## Lamin B2 (LMNB2) in Chlorocebus sabaeus

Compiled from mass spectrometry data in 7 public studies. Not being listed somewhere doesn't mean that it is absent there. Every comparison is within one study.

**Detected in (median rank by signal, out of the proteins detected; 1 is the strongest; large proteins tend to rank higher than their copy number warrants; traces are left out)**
Vero E6 cells (Chlorocebus sabaeus with Severe acute respiratory syndrome coronavirus 2)	rank 200 of 2900 (6 studies, 54 to 1600)
COS-7 cells	rank 380 of 7900 (1 study)
Vero E6 cells	rank 890 of 5100 (2 studies, 75 to 1700)